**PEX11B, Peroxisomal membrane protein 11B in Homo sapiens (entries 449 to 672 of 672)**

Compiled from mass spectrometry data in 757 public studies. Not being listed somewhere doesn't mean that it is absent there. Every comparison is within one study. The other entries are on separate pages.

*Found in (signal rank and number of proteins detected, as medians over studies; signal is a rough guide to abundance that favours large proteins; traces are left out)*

- medulloblastoma: #4600 of 8200 (1 study)
- SK-MEL-28 cells: #5300 of 11000 (1 study)
- medulloblastoma tumor: #4600 of 8300 (1 study)
- iPSC-derived midbrain progenitor cells: #4200 of 6700 (1 study)
- BJ-5ta cells: #4100 of 6400 (1 study)
- embryonic stem cells: #4900 of 9000 (3 studies, 4200 to 5400)
- ARPE-19 cells: #4700 of 8300 (1 study)
- Merkel cell carcinoma xenograft tumor (Homo sapiens with Mus musculus): #5300 of 11000 (1 study)
- LNCaP AI cells: #4300 of 6700 (1 study)
- kidney tubulointerstitium: #4300 of 6800 (1 study)
- KCNR cells: #4800 of 8700 (1 study)
- GAMG cells: #4400 of 7000 (2 studies, 4200 to 4500)
- induced pluripotent stem cells: #4700 of 7900 (6 studies, 3700 to 6000)
- HEK293 Flp-In cells: #4800 of 8400 (1 study)
- iPSC-derived cardiomyocytes: #4300 of 6500 (3 studies, 2300 to 4400)
- HaCaT cells (Homo sapiens with Human alphaherpesvirus 1): #4000 of 5800 (1 study)
- VCaP cells: #4200 of 6300 (2 studies, 3800 to 4600)
- osteoblasts: #4500 of 7100 (1 study)
- U1 cells (Homo sapiens with Human immunodeficiency virus 1): #4300 of 6400 (1 study)
- H460 cells: #4300 of 6500 (1 study)
- 1321N1 cells: #5600 of 11000 (1 study)
- MAST109 cells: #5000 of 8700 (1 study)
- iPSC-derived retinal pigment epithelium: #4700 of 7600 (1 study)
- colon cancer cells: #4200 of 6100 (1 study)
- SNU-C5 cells (Homo sapiens with Escherichia coli): #5100 of 9100 (1 study)
- cancer-associated fibroblasts: #4400 of 6700 (2 studies, 4100 to 4800)
- WM239A cells: #4600 of 7200 (1 study)
- trophectoderm-like cells: #5100 of 8600 (1 study)
- SU.86.86 cells: #4900 of 7900 (1 study)
- BT-549 cells: #4600 of 7000 (1 study)
- embryoid bodies: #4700 of 7200 (1 study)
- articular chondrocytes: #4700 of 7200 (1 study)
- pancreatic tumor: #5100 of 8200 (2 studies, 4400 to 5700)
- SNU-C5 cells: #5000 of 8000 (1 study)
- Mast97 cells: #5200 of 8700 (1 study)
- SK-N-BE(2) cells: #4900 of 7600 (1 study)
- cancer cell lines: #5000 of 7300 (1 study)
- fibroblasts (Homo sapiens with Murine respirovirus): #5100 of 7300 (1 study)
- lymphoma cell lines: #6200 of 9100 (1 study)

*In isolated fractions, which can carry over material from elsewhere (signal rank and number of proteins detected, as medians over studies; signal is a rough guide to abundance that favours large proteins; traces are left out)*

- liver, RIPA-soluble fraction: #170 of 2200 (1 study)
- NGP cells, plasma membrane: #400 of 5500 (1 study)
- MCF7 cells, membrane and organelle fraction: #300 of 1800 (1 study)
- MIA PaCa-2 cells, cell surface: #280 of 1300 (1 study)
- RT4 cells, amyloid fraction: #300 of 1300 (1 study)
- PANC-1 cells, cell surface: #340 of 1400 (1 study)
- pancreatic stellate cells, cell surface: #430 of 1800 (1 study)
- lung adenocarcinoma cell lines, membranes: #490 of 2200 (1 study)
- THP-1 macrophages, lipid droplets: #430 of 1600 (1 study)
- IMR-90 cells, soluble fraction: #940 of 7100 (1 study)
- IMR-90 cells, insoluble fraction: #980 of 7300 (1 study)
- iPSC-derived cardiac fibroblast matrix, decellularized extracellular matrix: #930 of 5700 (1 study)
- IMR-5 cells, plasma membrane: #820 of 4500 (1 study)
- U2OS cells, mitochondria-enriched membranes: #780 of 3900 (1 study)
- MOLM-13 cells, mitochondria: #590 of 2100 (1 study)
- ARPE-19 cells, late endosomes: #660 of 2400 (1 study)
- AMO-1 cells, cell surface: #790 of 3300 (1 study)
- SK-BR-3 cells, membranes: #700 of 2500 (1 study)
- retinal pigment epithelium, mitochondria-enriched fraction: #920 of 4100 (1 study)
- fibroblasts, mitochondria-enriched membranes: #790 of 3100 (1 study)
- umbilical vein endothelial cells, mitochondria (Homo sapiens with Acinetobacter baumannii): #720 of 2600 (1 study)
- HEK293 cells, mitochondria: #1300 of 7000 (2 studies, 550 to 2100)
- induced pluripotent stem cells, mitochondria-enriched membranes: #900 of 3300 (1 study)
- neuroblastoma xenograft, plasma membrane: #1100 of 4400 (1 study)
- SHEP21N cells, membranes: #940 of 3200 (1 study)
- metastatic melanoma tissue, extracellular vesicles: #1300 of 6000 (1 study)
- glioblastoma cells, mitochondria-associated membranes: #1600 of 7500 (1 study)
- SH-SY5Y cells, plasma membrane: #1300 of 4600 (1 study)
- NB-EBC1 cells, plasma membrane: #1500 of 5000 (1 study)
- A549 cells, late endosomes (Homo sapiens with Influenza A virus): #1800 of 7200 (1 study)

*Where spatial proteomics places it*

- peroxisome: U2OS cells, Flp-In 293 cells, MRC-5 cells, fibroblasts, liver, THP-1 cells, iNeurons, iPSC-CMs

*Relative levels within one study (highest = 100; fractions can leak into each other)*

- HCC2157 cells 100, HCC1599 cells 82, MDA-MB-453 cells 58, SUM185PE cells 45, down to HCC1937 cells 32
- hepatocytes 100, Kupffer cells 67, hepatic stellate cells 62, liver sinusoidal endothelial cells 25
- foreskin fibroblasts 100, embryoid bodies 43, induced pluripotent stem cells 28
- foreskin fibroblasts 100, embryoid bodies 72, embryonic stem cells 56
- HL-60 cells 100, ML-2 cells 67, ME-1 cells 63, SKM-1 cells 53, down to OCI-AML2 cells 15
- G-361 cells 100, A375 cells 79, SH-4 cells 56, SK-MEL-3 cells 46, down to RPMI-7951 cells 30
- MN-60 cells 100, COG-LL-355h cells 74, TALL-104 cells 69, Kasumi-10 cells 69, down to MOLT-16 cells 38
- TT cells 100, KYSE-270 cells 58, COR-L24 cells 53, SU.86.86 cells 26
- iPSC-derived endothelial cells 100, HUVEC 96, induced pluripotent stem cells 22
- SK-N-AS cells 100, Jurkat cells 87, CAL-33 cells 37, HEK293T cells 33
- pelvis 100, vertebra 60, skull 41
- RPE1 cells 100, U2OS cells 74, HEK293T cells 56, HCT116 cells 51
- SNU-182 cells 100, PLC/PRF/5 cells 86, SNU-387 cells 78, HuH-1 cells 69, down to Huh7 cells 13
- MCF7 cells 100, Jurkat cells 60, NCI-H1975 cells 55, SK-MEL-147 cells 40, down to SK-MEL-2 cells 24
- AsPC-1 cells 100, PANC-1 cells 85, Panc 10.05 cells 71, SW1990 cells 32, down to MIA PaCa-2 cells 20
- SNU-182 cells 100, PLC/PRF/5 cells 86, SNU-387 cells 76, HuH-1 cells 69, down to Huh7 cells 13
- astrocytes 100, GIN8 cells 57, GIN31 cells 38, GIN28 cells 17
- astrocytes membranes 100, GIN31 cells membranes 52, GIN8 cells membranes 50
- fractions of HEK293T cells: SEC61b-positive ER membrane vesicles 100, microsomes 24, whole 10

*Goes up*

- 6 Gy irradiation (48 h) vs untreated, in PBRM1 knockout cells — human 1BR3-hTERT immortalized fibroblasts — 1.5x (n=2)
- PeS-9 (4 µM, 48 h) vs DMSO vehicle — human 22Rv1 prostate cancer cells — quantified only in PeS-9 48 h (n=3)
- 22Rv1 prostate cancer cells vs benign RWPE-1 cells, both in MEM — human 22Rv1 prostate cancer cells vs human RWPE-1 benign prostate epithelial cells — 2.1x (n=3)
- bleomycin (60 ug/mL, 72 h) vs DMSO control — human A549 lung adenocarcinoma cells — 1.6x (n=5)
- dexamethasone (1 µM, 48 h) vs untreated — human A549 lung adenocarcinoma cells — 1.6x (n=4)
- cisplatin vs dimethylformamide vehicle — human A549 lung carcinoma cells — 1.9x (n=5)
- adrenocortical tumour vs normal adrenal tissue — adrenal gland tissue from children — 1.8x (n=32)
- osteogenic induction for 14 days vs growth medium (day 0), mock control cells — human ASC/TERT1 adipose-derived mesenchymal stem cells carrying an empty vector — 1.9x (n=3)
- adipogenic differentiation (14 days) vs undifferentiated — human bone marrow-derived mesenchymal stromal cells expanded in culture — 3.2x (n=5)
- triple-negative breast tumor vs matched adjacent non-tumor tissue — surgically resected breast tissue from patients with triple-negative breast cancer — 2.1x (n=9)
- cortical organoids (IDMA medium) vs undifferentiated iPSCs — 10-week cortical organoids differentiated from human induced pluripotent stem cells vs human induced pluripotent stem cells (UCLiOO017-A-1 line) — quantified only in IDMA organoid (n=3)
- cortical organoids (BrainPhys medium) vs undifferentiated iPSCs — 10-week cortical organoids differentiated from human induced pluripotent stem cells vs human induced pluripotent stem cells (UCLiOO017-A-1 line) — quantified only in BrainPhys organoid (n=3)
- FBL knockdown vs scrambled control, 96 h — cultured human cells — 1.5x (n=3)
- STM METTL3 inhibitor vs DMSO — cultured human cells — 1.4x (n=4)
- conversion into adipocyte-like cells vs non-converted fibroblasts — normal human dermal fibroblasts cultured in vitro — 1.7x (n=6)
- 14 days of differentiation (PBS) vs undifferentiated — human neural stem cells differentiated in culture for 14 days vs human neural stem cells in culture — 1.9x (n=3)
- rosiglitazone vs solvent control — adipocytes differentiated in culture from stromal vascular fraction cells of human subcutaneous adipose tissue — 1.7x (n=7)
- embryoid bodies vs iPSCs — embryoid bodies differentiated from human hi12 iPSCs vs human hi12 induced pluripotent stem cells — 1.5x (n=3)
- neoplastic parenchyma vs histologically healthy acinar parenchyma — microdissected parenchymal regions of pancreas from pancreatic ductal adenocarcinoma patients — 2.3x (n=9)
- YRDC knockdown vs control knockdown, both in high threonine medium — human GSC456 glioblastoma stem cells — 1.6x (n=4)
- TM9SF2 knockdown vs non-targeting shRNA control — human H460 lung cancer cells — 1.6x (n=3)
- MRPS27 knockout vs wild type — human HEK293 cells — 2.1x (n=4)
- MRPS31 knockout vs wild type — human HEK293 cells — 4x (n=4)
- DMAC1 knockout vs wild type — human HEK293T cells — 1.6x (n=3)
- 14 days on 3D PDMS scaffolds vs day 0 — CD34-positive hematopoietic stem cells from mobilized peripheral blood of healthy donors, expanded in vitro — 1.7x (n=4)
- testosterone, follistatin and myokine cocktail combined vs untreated — human embryonic stem cell-derived skeletal muscle myotubes (GENEA016 line) differentiated in culture — 1.6x (n=3)
- venetoclax-azacitidine resistant subline vs parental — human HL-60 acute myeloid leukemia cells — 1.9x (n=4)
- PHD2 and GSTP1 double knockout vs control — human HT29 colorectal cancer cells — 1.5x (n=3)
- ionizing radiation-induced senescence vs proliferating cells — human hTERT RPE-1 retinal pigment epithelial cells — 2.5x (n=4)
- MERS-CoV infection (24 h) vs mock — human Huh7 hepatoma cells — 1.5x (n=3)
- replicative senescent vs proliferative, both ATP-supplemented — NP-40-insoluble fraction of human IMR90 lung fibroblasts — 2x (n=4)
- replicative senescent vs proliferative — NP-40-soluble fraction of human IMR90 lung fibroblasts — 1.6x (n=4)
- replicative senescent vs proliferative, both ATP-supplemented — NP-40-soluble fraction of human IMR90 lung fibroblasts — 1.8x (n=4)
- replicative senescent vs proliferative — total lysate of human IMR90 lung fibroblasts — 1.7x (n=4)
- Inflachromene (5 days) vs untreated — proliferative early-passage human IMR90 lung fibroblasts — 2.1x (n=3)
- induced hepatocytes vs iPSCs, both control — induced hepatocytes differentiated from human iPSCs in culture vs human induced pluripotent stem cells — 2.5x (n=5)
- Ngn2-induced neurons (18 days) vs hiPSCs — human hiPSC-derived Ngn2-induced neurons vs human hiPSCs — 12x (n=2)
- day 2 vs day 0 of neuronal differentiation — H9 human embryonic stem cells differentiating into induced neurons by NGN2 induction — 1.4x (n=2)
- day 4 vs day 0 of neuronal differentiation — H9 human embryonic stem cells differentiating into induced neurons by NGN2 induction — 1.9x (n=2)
- day 6 vs day 0 of neuronal differentiation — H9 human embryonic stem cells differentiating into induced neurons by NGN2 induction — 2.5x (n=2)
- day 8 vs day 0 of neuronal differentiation — H9 human embryonic stem cells differentiating into induced neurons by NGN2 induction — 2.5x (n=2); this study has 3 more such comparisons
- ATG12 knockout vs wild type — human H9 embryonic stem cell-derived induced neurons at day 20 of differentiation — 1.4x (n=4)
- day 7 of neuronal induction vs undifferentiated iPSCs — human iPSC-derived cells carrying doxycycline-inducible NGN2, cultured feeder-free — 3.1x (n=3)
- day 14 of neuronal induction vs undifferentiated iPSCs — human iPSC-derived cells carrying doxycycline-inducible NGN2, cultured feeder-free — 3.8x (n=3)
- day 60 vs day 5 of maturation, wild type — human iPSC-derived cardiomyocytes — quantified only in WT day 60 flat (n=3)
- iPSC-derived endothelial cells (day 21) vs undifferentiated iPSCs — human iPSC-derived endothelial cells vs human induced pluripotent stem cells — 4.6x (n=3)
- day 17 of differentiation vs day 0 — human induced pluripotent stem cells differentiated into keratinocytes in culture — 2.5x (n=5)
- day 3 of neuronal differentiation vs undifferentiated iPSCs — human KOLF2.1J iPSCs differentiated into neurons in culture — 2.2x (n=5)
- day 7 of neuronal differentiation vs undifferentiated iPSCs — human KOLF2.1J iPSCs differentiated into neurons in culture — 4.3x (n=5)
- day 10 of neuronal differentiation vs undifferentiated iPSCs — human KOLF2.1J iPSCs differentiated into neurons in culture — 3.4x (n=5)
- day 14 of neuronal differentiation vs undifferentiated iPSCs — human KOLF2.1J iPSCs differentiated into neurons in culture — 3.7x (n=5); this study has 2 more such comparisons
- day 13 of differentiation vs day 0 iPSCs — human Ff-I01 iPSCs differentiated into hepatocyte-like cells in 2D culture — 1.6x (n=3)
- day 17 of differentiation vs day 0 iPSCs — human Ff-I01 iPSCs differentiated into hepatocyte-like cells in 2D culture — 3.3x (n=2)
- day 21 of differentiation vs day 0 iPSCs — human Ff-I01 iPSCs differentiated into hepatocyte-like cells in 2D culture — 3.8x (n=3)
- hepatocellular carcinoma tumor vs adjacent non-tumor tissue — liver tissue from patients with hepatocellular carcinoma — 1.8x (n=124)
- hepatocellular carcinoma tumor vs adjacent non-tumorous liver — immune cell-depleted cell pellets (tumor, hepatocyte and stromal cells) from liver tissue of patients with hepatocellular carcinoma — 2.3x (n=29)
- compound T (48 h) vs DMSO — human LNCaP cells — 2x (n=3)
- STARD7 shRNA knockdown vs control shRNA — human MCF7 breast cancer cells — 2.6x (n=3)
- palbociclib (7 days) vs DMSO, in serum-containing medium — human MDA-MB-231 breast cancer cells — 2.6x (n=2)
- palbociclib (7 days) vs DMSO, serum-free medium for the last 24 h — human MDA-MB-231 breast cancer cells — 2.4x (n=3)
- wild-type CXCR4 overexpression vs control — human MDA-MB-231 breast cancer cells — 4.1x (n=3)
- pancreatic ductal adenocarcinoma vs normal — formalin-fixed paraffin-embedded pancreas tissue from people — 2.3x (n=9)
- 5 uM brequinar (7 days) vs DMSO — human PaTu-8902 pancreatic cancer cells — 1.3x (n=3)
- day 8 vs day 0 of neuronal induction, 2D culture — human ReNcell neural stem cells differentiated into neurons — 1.9x (n=2)
- day 18 vs day 0 of neuronal induction, 2D culture — human ReNcell neural stem cells differentiated into neurons — 1.9x (n=2)
- day 3 vs day 0 of neuronal induction, 3D culture — human ReNcell neural stem cells differentiated into neurons — 1.5x (n=2)
- day 8 vs day 0 of neuronal induction, 3D culture — human ReNcell neural stem cells differentiated into neurons — 1.6x (n=2)
- day 18 vs day 0 of neuronal induction, 3D culture — human ReNcell neural stem cells differentiated into neurons — 1.6x (n=2)
- palbociclib 6 days vs 2 days — human RPE1 cells arrested in G1 with palbociclib — 1.5x (n=3)
- heterozygous USP7 knockout vs wild type, undifferentiated — human SH-SY5Y neuroblastoma cells — 1.8x (n=3)
- differentiated vs undifferentiated, wild type — human SH-SY5Y neuroblastoma cells — 1.7x (n=3)
- FT671 vs DMSO, undifferentiated — human SH-SY5Y neuroblastoma cells — 3.7x (n=3)
- differentiation for 10 days vs undifferentiated, wild type — human SH-SY5Y neuroblastoma cells — 2x (n=3)
- abrocitinib 4 weeks vs before treatment, lesional skin — skin tape strips from adults with moderate-to-severe atopic dermatitis, abrocitinib arm — 1.5x (n=11)
- 20 nm ammonium gold nanoparticles (15 µg/mL, 24 h) vs untreated — undifferentiated human THP-1 monocytic cells — 1.6x (n=3)
- Semliki Forest virus infection vs mock — human THP-1 cells — 1.8x (n=4)
- MVA infection (12 h) vs mock-infected (12 h) — PMA-differentiated human THP-1 macrophages — 1.5x (n=2)
- MVA infection with cytosine arabinoside (12 h) vs mock-infected (12 h) — PMA-differentiated human THP-1 macrophages — 1.4x (n=2)
- PMA-differentiated M0 macrophages vs undifferentiated THP-1 monocytes — PMA-differentiated human THP-1 macrophages vs human THP-1 cells — 2.9x (n=3)
- 2% DMSO vs N2B27 medium without DMSO — human naive pluripotent stem cells differentiated in 2D culture toward trophectoderm — 1.7x
- TA shRNA knockdown vs no knockdown, both with doxycycline for 9 days — human WaGa Merkel cell carcinoma cells — 1.5x (n=3)
- TA shRNA knockdown vs wild type (10 days) — human WaGa Merkel cell carcinoma cells — 1.6x (n=3)
- aging vs control — human WI-38 fibroblast cells — 2.2x

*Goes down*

- ITM2B knockdown vs control — migrasomes purified from human 786-O renal carcinoma cells — 1.5x (n=3)
- BRAF inhibitor-resistant vs sensitive A375 cells — human A375 melanoma cells — quantified only in Sensitive (n=3)
- EBV infection (2 days) vs uninfected — primary B cells isolated from human peripheral blood and cultured — 1.4x (n=3)
- EBV infection (4 days) vs uninfected — primary B cells isolated from human peripheral blood and cultured — 1.3x (n=3)
- BT-549 triple-negative breast cancer cells vs non-tumorigenic MCF-10A cells — human BT-549 breast cancer cells vs human MCF-10A breast epithelial cells — 6.6x (n=9)
- BRG1 knockout after 8 months vs early time point — human HCT116 colorectal cancer cells — 1.6x (n=2)
- PNPLA3-I148M vs wild-type PNPLA3, both treated with oleic acid for 16 h — human Hep3B hepatoma cells with endogenous PNPLA3 (HiBiT-tagged) — 1.4x (n=8)
- HNF4A DNA-binding domain deletion vs wild type, at day 16 — immature hepatocytes (day 16 of differentiation) derived from human embryonic stem cells — 1.8x (n=4)
- iPSC 201B7 vs parental dermal fibroblasts — human induced pluripotent stem cells 201B7 vs human dermal fibroblasts HDF1388 in culture — 3x (n=3)
- day 34 vs day 22 of differentiation — kidney organoids differentiated from human induced pluripotent stem cells — 1.9x (n=3)
- MDA-MB-231 triple-negative breast cancer cells vs non-tumorigenic MCF-10A cells — human MDA-MB-231 breast cancer cells vs human MCF-10A breast epithelial cells — 6.6x (n=9)
- interferon gamma (M1 polarisation) vs M-CSF-only control — surface proteins of human monocyte-derived macrophages differentiated in culture from CD14+ blood monocytes — 1.7x (n=2)
- CPSF6 knockdown vs non-silencing control, both at 37 °C — human U-2 OS osteosarcoma cells — 1.9x (n=4)
- CPSF6 knockdown vs non-silencing control, both at 39 °C — human U-2 OS osteosarcoma cells — 2x (n=4)

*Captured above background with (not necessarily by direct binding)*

- FLAG-PLIN5 pull-down vs FLAG-β-Gal pull-down — anti-FLAG pull-downs from human AC16 cardiomyocytes — quantified only in PLIN5 wt IP (n=3)
- FLAG-PLIN5(Δ461-463) pull-down vs FLAG-β-Gal pull-down — anti-FLAG pull-downs from human AC16 cardiomyocytes — quantified only in PLIN5 Δ461-463 IP (n=3)
- anti-p62 immunoprecipitation vs IgG control, tetrasomy 5 cells with bafilomycin A1 — immunoprecipitates from human HCT116 colon carcinoma cells — quantified only in 5/4 p62 BafA1 (n=4)
- FLAG-TOM20 pull-down vs control pull-down — anti-FLAG pull-downs of mitochondria from human HEK293 Flp-In T-REx cells — 3.2x (n=4)
- CPOX-HA pull-down vs mock — anti-HA pull-downs from human HEK293 cells — quantified only in CPOX-HA (n=4)
- TMEM192-3xHA vs TMEM192-2xFLAG IP, in parental cells — lysosome immunoprecipitations from human 293T cells expressing tagged TMEM192 — quantified only in PAR HA LysoIP (n=4)
- TMEM192-3xHA vs TMEM192-2xFLAG IP, in TECPR2 mutant cells — lysosome immunoprecipitations from human 293T cells expressing tagged TMEM192 — quantified only in MUT HA LysoIP (n=4)
- ER-tag anti-HA IP vs control-tag IP — human HEK293T cells expressing EMC3-mScarlet epitope-tag constructs — quantified only in ER IP (n=3)
- PRICKLE2 miniTurboID vs miniTurboID alone — streptavidin pull-downs of biotinylated proteins from human HEK293 T-REx cells expressing miniTurboID-V5 — 4x (n=5)
- PRICKLE3 miniTurboID vs miniTurboID alone — streptavidin pull-downs of biotinylated proteins from human HEK293 T-REx cells expressing miniTurboID-V5 — 3.5x (n=5)
- NDP52 IP vs control IP, both irradiated — human Group 3 medulloblastoma cells — 6.9x (n=3)
- NS2B BioID vs negative control — BioID proximity-labelled proteins from human T-REx HEK293 cells — 16x (n=4)
- APEX2-ULK1-K46I vs APEX2 alone, both tethered to mitochondria — APEX2 proximity-labelling streptavidin pull-downs from human U2OS Flp-In T-REx cells expressing mitochondria-anchored FRB-FIS1 — 6.6x (n=3)
- surface-biotinylated capture vs control capture, hypoxia — streptavidin pull-downs from human U87MG glioma cells — quantified only in Surface hypoxia (n=3)
- endocytosed biotinylated capture vs control capture, hypoxia — streptavidin pull-downs from human U87MG glioma cells — quantified only in Endocytosed hypoxia (n=3)

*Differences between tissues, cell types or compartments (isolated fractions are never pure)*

- late vs early endosomes, infected without amphotericin B — Homo sapiens A549 cells — 2.9x higher (n=3)
- blood outgrowth endothelial cells vs umbilical vein endothelial cells, both untreated — Homo sapiens — 1.9x higher (n=3)
- density fraction 4 (endo-lysosomal-enriched EVs) vs fraction 1 (plasma membrane-enriched EVs) — extracellular vesicles isolated by density gradient from postmortem brain tissue of individuals with Alzheimer's disease — 3.4x higher (n=8)
- density fraction 7 (mitochondria-enriched EVs) vs fraction 4 (endo-lysosomal-enriched EVs) — extracellular vesicles isolated by density gradient from postmortem brain tissue of individuals with Alzheimer's disease — 3x higher (n=8)
- density fraction 8 vs fraction 1 — extracellular vesicles isolated by density gradient from postmortem brain tissue of individuals with Alzheimer's disease — 9.8x higher (n=5)
- membrane/organelle fraction vs cytosol, resting cells — Homo sapiens CD4+ T cells — 4.4x higher (n=3)
- isolated cerebral vessels vs bulk cortical tissue — cortical brain tissue of healthy adult humans — 4.3x higher (n=4)
- embryonic stem cells vs foreskin fibroblasts — Homo sapiens — quantified only in Fibroblasts (n=3)
- fibroblasts vs iPSCs — Homo sapiens — 3.6x higher (n=3)
- foreskin fibroblasts vs H9 embryonic stem cells — Homo sapiens — 1.8x higher (n=3)
- HBMEC/ciB vs hCMEC/D3 plasma membrane — Homo sapiens plasma membrane — 1.8x lower (n=3)
- HepG2 cells vs PH5CH hepatocytes — Homo sapiens — 2.2x higher (n=3)
- HLE cells vs PH5CH hepatocytes — Homo sapiens — 2.2x higher (n=3)
- HUVECs vs iPSCs — Homo sapiens — 4.3x higher (n=3)
- CD44-negative GLAST-negative oligodendrocyte-like cells vs CD44-positive GLAST-positive astrocyte-like cells — sorted cells of the IDH1-mutant astrocytoma-derived line LGG275 after growth factor withdrawal — 1.6x lower (n=3)
- liver sinusoidal endothelial cells vs hepatocytes — Homo sapiens — 3.6x lower (n=3)
- hSYN1::dTomato+ neurons vs SOX2::EGFP+ progenitors at day 90 — Homo sapiens — 1.5x higher (n=3)
- hSYN1::dTomato+ neurons vs SOX2::EGFP+ progenitors at day 120 — Homo sapiens — 1.4x higher (n=3)
- islets vs exocrine tissue, non-pregnant — Homo sapiens — 1.7x higher (n=6)
- PC3 vs 22RV1 cells, both vehicle controls in full medium — Homo sapiens — 1.7x lower (n=2)
- skull vs pelvis — Homo sapiens — 2.5x lower (n=15)

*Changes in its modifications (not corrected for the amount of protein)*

- K72 acetylation (O96011): KANSL2 knockout vs wild type — human JJN3 multiple myeloma cells — 1.9x lower (n=4)
- S160 phosphorylation (O96011): 10% serum (10 min) vs untreated — human MIA PaCa-2 cells — 3.2x lower (n=4)